# THOP1, Thimet oligopeptidase in Homo sapiens (entries 1 to 298 of 895)

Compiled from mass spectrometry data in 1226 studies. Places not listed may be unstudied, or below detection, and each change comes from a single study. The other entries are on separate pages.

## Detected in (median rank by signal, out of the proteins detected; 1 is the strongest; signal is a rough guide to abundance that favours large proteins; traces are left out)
- SK-MEL-2 cells: #300 of 6600 (1 study)
- embryoid bodies: #380 of 7200 (1 study)
- GSC456 glioblastoma stem cells: #450 of 7000 (1 study)
- HFFF2 cells (Homo sapiens with Human betaherpesvirus 5): #470 of 6800 (1 study)
- iPSC-derived retinal pigment epithelium: #560 of 7600 (1 study)
- testis: #500 of 5700 (1 study)
- KM12L4a cells: #530 of 5600 (1 study)
- cervical squamous cell carcinoma cells: #560 of 6300 (1 study)
- Panc 10.05 cells: #530 of 5500 (1 study)
- HaCaT cells (Homo sapiens with Human alphaherpesvirus 1): #550 of 5800 (1 study)
- T-ALL cells: #630 of 7500 (1 study)
- U1 cells (Homo sapiens with Human immunodeficiency virus 1): #600 of 6400 (1 study)
- JeKo-1 cells: #550 of 5500 (1 study)
- retinal pigment epithelium: #650 of 7100 (1 study)
- OECM-1 cells: #640 of 6700 (1 study)
- KBM-7 cells: #700 of 7500 (1 study)
- NCI-H1568 cells: #680 of 7200 (1 study)
- HFFF2 cells: #690 of 6700 (1 study)
- THP-1 macrophages (Homo sapiens with Vaccinia virus): #720 of 7200 (1 study)
- 1321N1 cells: #880 of 11000 (1 study)
- OV81.2 cells: #740 of 7200 (1 study)
- TEX cells: #730 of 6800 (1 study)
- OCI-AML5 cells: #700 of 5900 (1 study)
- pancreatic stellate cells: #590 of 4200 (1 study)
- LS180 cells: #960 of 11000 (1 study)
- AC16 cells (Homo sapiens with Severe acute respiratory syndrome coronavirus 2): #620 of 4400 (1 study)
- medulloblastoma tumor: #860 of 8300 (1 study)
- RS4;11 cells: #720 of 5800 (1 study)
- luminal progenitor cells: #730 of 5800 (1 study)
- A549-hACE2 cells (Homo sapiens with Severe acute respiratory syndrome coronavirus 2): #790 of 6700 (1 study)
- RC-K8 cells: #860 of 7800 (1 study)
- EOL-1 cells: #750 of 5900 (1 study)
- cancer cell lines: #810 of 6900 (2 studies, 740 to 880)
- BT-549 cells: #750 of 5900 (4 studies, 410 to 1600)
- A549 cells (Homo sapiens with Simian adenovirus Y25 with Severe acute respiratory syndrome coronavirus 2): #790 of 6400 (1 study)
- LN-229 cells: #530 of 2900 (1 study)
- mammary xenograft tumor (Homo sapiens with Mus musculus): #900 of 8100 (1 study)
- SW480 and SW620 cells: #600 of 3700 (1 study)
- HepAD38 cells: #670 of 4400 (1 study)
- SF188 cells: #530 of 2800 (1 study)
- A549-hACE2 cells: #830 of 6700 (1 study)
- LM2 cells: #880 of 7400 (1 study)
- SD-1 cells: #780 of 5700 (1 study)
- osteosarcoma cells: #870 of 7100 (1 study)
- SaOS-2 cells: #870 of 7000 (1 study)
- medulloblastoma: #920 of 7700 (2 studies, 830 to 1000)
- EGI-1 cells: #810 of 5800 (1 study)
- LNCaP AI cells: #890 of 6700 (1 study)
- U937 cells: #800 of 5400 (6 studies, 420 to 840)
- PL-21 cells: #830 of 5700 (1 study)
- SNU-C5 cells (Homo sapiens with Escherichia coli): #1000 of 9100 (1 study)
- kidney tubular epithelial cells: #1100 of 9200 (1 study)
- MRC-5 cells (Homo sapiens with Simian adenovirus Y25 with Severe acute respiratory syndrome coronavirus 2): #850 of 5900 (1 study)
- Huh7 xenograft tumor (Homo sapiens with Mus musculus): #730 of 4400 (1 study)
- WM239A cells: #930 of 7200 (1 study)
- H460 cells: #890 of 6500 (1 study)
- SEM cells: #1000 of 8100 (1 study)
- colorectal cancer organoids: #880 of 6200 (3 studies, 380 to 2700)
- mesangial cells: #920 of 6800 (1 study)
- SNU-C5 cells: #1000 of 8000 (1 study)
- Merkel cell carcinoma xenograft tumor (Homo sapiens with Mus musculus): #1200 of 11000 (1 study)
- K029A cells: #920 of 6600 (1 study)
- iPSC-derived neural cells: #1000 of 8300 (1 study)
- CD34+ hematopoietic stem/progenitor cells: #940 of 7000 (1 study)
- RKO cells: #850 of 5600 (8 studies, middle half 740 to 1100)
- urothelial cells (Homo sapiens with BK polyomavirus): #980 of 7500 (1 study)
- Ewing sarcoma xenograft tumors (Homo sapiens with Mus musculus): #860 of 5600 (1 study)
- KG-1 cells: #900 of 6000 (1 study)
- KG-1a cells: #900 of 6000 (1 study)
- mammary epithelial and breast cancer cell lines: #760 of 4300 (1 study)
- urothelial cells: #1000 of 7500 (1 study)
- GP2d cells: #920 of 6200 (1 study)
- A673 cells: #900 of 5900 (2 studies, 880 to 920)
- PSN1 cells: #1100 of 8900 (1 study)
- NALM-6 cells: #1100 of 8100 (1 study)
- foreskin fibroblasts: #840 of 5100 (2 studies, 270 to 1400)
- IMR-90 cells: #1000 of 7500 (1 study)
- cardiac organoids: #850 of 5200 (2 studies, 780 to 920)
- fibroblasts (Homo sapiens with Murine respirovirus): #1000 of 7300 (1 study)
- NT2-D1 cells: #820 of 4800 (1 study)
- A431/CCKBR cells: #710 of 3500 (1 study)
- NCI-H929 cells: #1100 of 8500 (1 study)
- hESC-derived organoids: #1000 of 7200 (1 study)
- giant cell tumor of bone cells: #1000 of 7000 (1 study)
- OCI-Ly1 cells: #1100 of 7900 (1 study)
- NCI-H1975 cells: #900 of 5500 (2 studies, 640 to 1200)
- choroid plexus organoids: #960 of 6300 (1 study)
- fibroblasts (Homo sapiens with Human betaherpesvirus 5): #1000 of 6900 (1 study)
- endothelial cells: #810 of 4300 (1 study)
- MFM223 and MDA-MB-231 cells: #1000 of 6900 (1 study)
- UPMD2 cells: #700 of 3200 (1 study)
- trophectoderm-like cells: #1200 of 8600 (1 study)
- SK-N-BE(2) cells (Homo sapiens with Human alphaherpesvirus 3): #930 of 5600 (1 study)
- lymphoblastoid cells: #750 of 3600 (2 studies, 640 to 860)
- EBC-1 cells: #1000 of 7100 (1 study)
- SK-MEL-28 cells: #1000 of 7000 (2 studies, 690 to 1400)
- prefrontal cortex: #900 of 5100 (2 studies, 720 to 1100)
- SKM-1 cells: #980 of 6000 (1 study)
- MM.1S cells: #950 of 5600 (8 studies, middle half 780 to 1100)
- SNU-423 cells: #1000 of 6600 (1 study)
- hTERT RPE-1 cells: #1100 of 7100 (3 studies, 1000 to 1900)
- HFFF-TERT fibroblasts: #1100 of 6900 (2 studies, 900 to 1200)
- Ewing sarcoma cells: #1100 of 7300 (1 study)
- HFFF-TERT fibroblasts (Homo sapiens with Vaccinia virus): #1100 of 6900 (2 studies, 930 to 1200)
- red blood cells: #320 of 620 (6 studies, 230 to 550)
- H1299 cells: #1100 of 7300 (3 studies, 510 to 2100)
- SCC13 cells: #850 of 4400 (1 study)
- U251 cells: #950 of 5400 (3 studies, 910 to 1300)
- SK-N-SH cells (Homo sapiens with Severe acute respiratory syndrome coronavirus 2): #880 of 4600 (1 study)
- bladder cancer cell lines: #900 of 4900 (1 study)
- differentiated neural progenitor cells: #1000 of 5900 (1 study)
- VCaP cells: #1000 of 6300 (2 studies, 900 to 1200)
- RD cells (Homo sapiens with Enterovirus A71): #660 of 2600 (1 study)
- HCT116 cells: #950 of 5300 (33 studies, middle half 770 to 1100)
- SUM159PT cells: #980 of 5600 (5 studies, 850 to 1400)
- PLB-985 cells: #1000 of 5900 (1 study)
- H1792 cells: #710 of 2900 (1 study)
- HCCLM3 cells: #1000 of 5800 (1 study)
- MOLT-4 cells: #990 of 5600 (2 studies, 790 to 1200)
- SK-N-BE(2) cells: #1100 of 6600 (2 studies, 920 to 1200)
- Ishikawa cells: #980 of 5400 (2 studies, 470 to 1500)
- placenta barrier model: #1100 of 7000 (1 study)
- A2780 cells: #1000 of 6100 (4 studies, 640 to 1400)
- SW620 cells: #950 of 5000 (6 studies, 720 to 1600)
- 92-1 cells: #730 of 2900 (1 study)
- soleus muscle: #920 of 4700 (2 studies, 480 to 1400)
- SIG-M5 cells: #1000 of 5800 (1 study)
- CA1 region of hippocampus: #990 of 5300 (1 study)
- SW480 cells: #1100 of 6500 (9 studies, middle half 950 to 1600)
- ovarian clear cell carcinoma cells: #1100 of 6100 (1 study)
- mesenchymal stem cells: #1100 of 6300 (3 studies, 990 to 1600)
- MD55A3 cells: #1200 of 7700 (1 study)
- LN-18 cells: #650 of 2300 (1 study)
- KCNR cells: #1300 of 8700 (1 study)
- imBMEP-A cells: #820 of 3500 (1 study)
- iPSC-derived neuronal cells: #1200 of 7600 (1 study)
- EA.hy926 cells: #1200 of 7900 (2 studies, 1100 to 1300)
- HL-60 cells: #940 of 4600 (6 studies, 810 to 1300)
- iPSC-derived astrocytes (Homo sapiens with JC polyomavirus): #1200 of 7600 (1 study)
- RPE1 cells: #860 of 3800 (4 studies, 670 to 1100)
- Hs 578T cells: #1000 of 5600 (2 studies, 440 to 1700)
- MM6 cells: #1100 of 5900 (1 study)
- UM-UC-3 cells: #900 of 4100 (2 studies, 720 to 1100)
- HT-29 cells: #1200 of 7500 (5 studies, 1000 to 2200)
- 1BR3-hTERT cells: #1200 of 7400 (1 study)
- NCH82 cells: #720 of 2600 (1 study)
- cultured cancer cells: #1300 of 8300 (1 study)
- NLF cells: #850 of 3600 (1 study)
- ML-2 cells: #1100 of 5800 (1 study)
- fibroblasts (Homo sapiens with human cytomegalovirus): #1200 of 6600 (1 study)
- T24 cells: #950 of 4400 (4 studies, 540 to 2100)
- WaGa cells (Homo sapiens with Merkel cell polyomavirus): #930 of 4200 (1 study)
- SW1463 cells: #1300 of 8600 (1 study)
- RPMI-8226 cells: #1100 of 6200 (2 studies, 820 to 1500)
- MV4-11 cells: #1200 of 6300 (6 studies, 740 to 1800)
- MDA-MB-231-LM2 cells: #1100 of 5600 (1 study)
- SW1990 cells: #1200 of 7000 (1 study)
- OCI-AML3 cells: #960 of 4300 (3 studies, 430 to 1500)
- A549-ACE2 cells (Homo sapiens with Severe acute respiratory syndrome coronavirus 2): #1100 of 5700 (3 studies, 810 to 1900)
- low-grade serous ovarian cancer cells: #860 of 3400 (1 study)
- colon cancer cells: #1200 of 6100 (1 study)
- MAST109 cells: #1400 of 8700 (1 study)
- SQ20B cells: #840 of 3200 (1 study)
- Jurkat cells: #1200 of 6200 (17 studies, middle half 910 to 1500)
- BJ-5ta cells: #1200 of 6400 (1 study)
- prostate cancer organoids: #1300 of 7100 (1 study)
- renal proximal tubular epithelial cells (Homo sapiens with BK polyomavirus): #1300 of 7500 (1 study)
- A549-ACE2 cells: #1100 of 5700 (3 studies, 900 to 1800)
- stem cell-derived cerebral organoids: #1100 of 5600 (1 study)
- mature monocyte-derived dendritic cells (Homo sapiens with human herpesvirus 1): #930 of 3800 (1 study)
- pheochromocytoma cells: #910 of 3600 (1 study)
- NB1 cells: #1400 of 8300 (2 studies, 930 to 1800)
- D283 Med cells: #1500 of 9600 (1 study)
- GAMG cells: #1300 of 7000 (2 studies, 1100 to 1400)
- Kasumi-1 cells: #1000 of 4500 (3 studies, 380 to 1200)
- 786-O cells: #710 of 2200 (1 study)
- HFFF-TERT fibroblasts (Homo sapiens with human cytomegalovirus): #1200 of 5800 (1 study)
- SKOV3-IP1 cells: #1200 of 6300 (1 study)
- renal proximal tubular epithelial cells: #1300 of 7500 (1 study)
- HCA2 fibroblasts: #680 of 2000 (1 study)
- Huh7 cells (Homo sapiens with SARS coronavirus): #1200 of 6500 (1 study)
- hippocampus: #1000 of 4200 (3 studies, 880 to 1100)
- HAP1 cells: #1300 of 7000 (12 studies, middle half 880 to 1600)
- A549 cells (Homo sapiens with Influenza B virus): #1100 of 5300 (1 study)
- LNCaP cells: #1200 of 6000 (7 studies, 580 to 1600)
- MCF7 and T47D cells: #1300 of 7400 (1 study)
- naive pluripotent stem cells: #1000 of 4300 (1 study)
- OSU-CLL cells: #450 of 840 (1 study)
- metastatic pancreatic ductal adenocarcinoma tumor: #1300 of 7000 (1 study)
- pancreatic neuroendocrine neoplasm: #1300 of 7000 (1 study)
- MRC-5 cells: #1100 of 4700 (2 studies, 870 to 1300)
- cancer-associated fibroblasts: #1300 of 6700 (2 studies)
- prostate tumor orthograft (Homo sapiens with Mus musculus): #860 of 3000 (1 study)
- exocrine pancreas parenchyma: #1200 of 5900 (1 study)
- trophoblast stem cells: #1100 of 5200 (2 studies, 1100 to 1200)
- SiHa cells (Homo sapiens with Human papillomavirus type 16): #990 of 3900 (1 study)
- hematopoietic stem cells: #930 of 3500 (1 study)
- reticulocytes: #540 of 1200 (1 study)
- bone marrow mesenchymal stem cells: #1200 of 5500 (2 studies, 1100 to 1200)
- MEL202 R625G-DEG cells: #1400 of 7900 (1 study)
- osteoblasts: #1400 of 7100 (1 study)
- Mono-Mac-6 cells: #1200 of 6000 (1 study)
- dermal microvascular endothelial cells: #1300 of 6700 (2 studies, 1100 to 1600)
- JJN-3 cells: #1500 of 8400 (1 study)
- SH-SY5Y cells: #1400 of 7300 (14 studies, middle half 1200 to 1700)
- RPTEC/TERT1 cells: #940 of 3300 (2 studies, 930 to 950)
- COR-L24 cells: #1500 of 8500 (1 study)
- ME-1 cells: #1200 of 5800 (1 study)
- lentoid bodies: #1500 of 8700 (1 study)
- MIA PaCa-2 cells: #1200 of 5100 (13 studies, middle half 1100 to 1200)
- entorhinal cortex: #1100 of 4800 (1 study)
- cortical organoids: #1100 of 4900 (4 studies, 980 to 1700)
- OCI-AML2 cells: #1200 of 5200 (2 studies, 1000 to 1300)
- iPSC-derived microglia: #1300 of 6500 (3 studies, 1100 to 2200)
- LS1034 cells: #1500 of 7900 (1 study)
- HK-2 cells (Homo sapiens with Severe acute respiratory syndrome coronavirus 2): #1100 of 4300 (1 study)
- CHME3 cells: #1000 of 3800 (1 study)
- H4 neuroglioma cells: #970 of 3500 (1 study)
- Mast97 cells: #1500 of 8700 (1 study)
- KM12SM cells: #1400 of 6700 (1 study)
- T-REx-293 cells: #1400 of 7100 (2 studies)
- Ramos cells: #1100 of 4500 (5 studies, 880 to 1200)
- iPSC-derived myoblasts: #1300 of 5700 (1 study)
- T2 cells: #1100 of 4700 (1 study)
- SCC61 cells: #970 of 3300 (1 study)
- MKL-1 cells (Homo sapiens with Merkel cell polyomavirus): #1100 of 3900 (1 study)
- DLD-1 cells: #1100 of 4200 (8 studies, middle half 980 to 1300)
- H9 embryonic stem cells: #1100 of 4600 (1 study)
- A-498 cells: #1200 of 5300 (2 studies, 1200 to 1300)
- NCM460 cells: #620 of 1300 (1 study)
- U-87 MG cells: #1200 of 5200 (4 studies, 800 to 1900)
- LUHMES cells: #1200 of 4700 (2 studies, 810 to 1500)
- HaCaT cells: #1100 of 3900 (7 studies, 560 to 2200)
- HEK293 cells: #1300 of 5900 (49 studies, middle half 930 to 1600)
- 22Rv1 cells: #1200 of 5100 (9 studies, middle half 1100 to 1800)
- MO3.13 cells: #970 of 3200 (1 study)
- SW48 cells: #1000 of 3400 (1 study)
- 293T cells (Homo sapiens with Severe acute respiratory syndrome coronavirus 2): #1500 of 7600 (1 study)
- lymphoma cell lines: #1700 of 9100 (1 study)
- MDA-MB-231 cells: #1200 of 4600 (36 studies, middle half 810 to 1500)
- tumor: #1400 of 6200 (1 study)
- melanoma: #1500 of 7300 (3 studies, 950 to 2600)
- BeWo b30 cells: #1100 of 4000 (1 study)
- PeTa cells: #1100 of 3700 (1 study)
- P12-ICHIKAWA cells: #1000 of 3300 (1 study)
- MDA-MB-468 cells: #1300 of 5600 (5 studies, 1100 to 1900)
- podocytes: #900 of 2700 (2 studies, 800 to 1000)
- C1R cells: #830 of 2200 (1 study)
- ABC-1 cells: #1000 of 3300 (1 study)
- ECRF24 cells: #1000 of 3300 (1 study)
- blood: #540 of 950 (3 studies, 260 to 570)
- UPMM3 cells: #1000 of 3200 (1 study)
- DAOY cells: #1400 of 5900 (2 studies, 1000 to 1700)
- HMy2.C1R cells: #1600 of 7700 (1 study)
- SUIT-2 cells: #850 of 2300 (2 studies, 720 to 970)
- HUVEC-CS cells: #1400 of 5900 (1 study)
- HEK293T cells: #1300 of 5300 (45 studies, middle half 1000 to 1600)
- ES-2 cells: #1200 of 4800 (1 study)
- Caco-2 cells: #1300 of 5200 (5 studies, 660 to 2400)
- AsPC-1 cells: #1100 of 4000 (3 studies, 1100 to 1500)
- glioma stem cells: #1500 of 7000 (3 studies, 1200 to 1900)
- THP-1 cells: #1200 of 4400 (20 studies, middle half 1100 to 1700)
- urothelial tumor cells: #1100 of 3700 (1 study)
- 293T cells: #1300 of 5400 (2 studies, 1100 to 1500)
- RD cells: #1600 of 7700 (2 studies, 1500 to 1700)
- HUVEC: #1400 of 6300 (6 studies, 720 to 2200)
- K562 cells: #1400 of 5900 (23 studies, middle half 940 to 1600)
- Hep3B2.1-7 cells: #1500 of 6600 (1 study)
- NBL-S cells: #1100 of 3900 (1 study)
- WPMY-1 cells: #1000 of 3100 (1 study)
- HEL92.1.7 cells: #1400 of 5800 (1 study)
- HPDE cells: #910 of 2500 (1 study)
- Huh1 cells: #1400 of 5900 (2 studies, 1300 to 1500)
- SUP-T1 cells: #1000 of 3100 (1 study)
- Caco-2 cells (Homo sapiens with Severe acute respiratory syndrome coronavirus 2): #1300 of 5100 (4 studies, 1200 to 1500)
- pericytes: #1500 of 6500 (1 study)
- A549 cells: #1400 of 6300 (28 studies, middle half 1100 to 1900)
- induced pluripotent stem cells: #1600 of 7200 (19 studies, middle half 1200 to 1800)
- THP-1 cells (Homo sapiens with Semliki Forest virus): #1300 of 4900 (1 study)
- HFFF-TERT fibroblasts (Homo sapiens with Human betaherpesvirus 5): #1500 of 7000 (2 studies, 810 to 2200)
- lung microvascular endothelial cells: #1200 of 4600 (1 study)
- peripheral blood leukocytes: #1200 of 4100 (1 study)
- tumor pericytes: #1400 of 5600 (1 study)
- JSQ-3 cells: #1000 of 3300 (1 study)
- CCRF-CEM cells: #1100 of 3600 (1 study)
- lymph node perfusate: #710 of 1500 (1 study)
- OPM-2 cells: #1700 of 8100 (1 study)
- CD4+CCR6+ T cells: #1300 of 5000 (1 study)
- bronchial epithelial cells (Homo sapiens with Severe acute respiratory syndrome-related coronavirus): #1400 of 5400 (1 study)
- Huh7 cells: #1600 of 7400 (9 studies, middle half 1300 to 2200)
- HBEC3-KT cells: #1300 of 4600 (1 study)
- Patu-T cells: #980 of 2800 (1 study)
- pancreatic duct-like organoids: #1300 of 5200 (2 studies, 810 to 1900)
- myotubes: #1100 of 3500 (2 studies, 810 to 1400)
- bronchial epithelial cells (Homo sapiens with Severe acute respiratory syndrome coronavirus 2): #1400 of 5400 (1 study)
- perirhinal cortex: #1300 of 4900 (1 study)
- HPNE cells: #1300 of 4900 (1 study)
- NCI-H660 cells: #1800 of 9500 (1 study)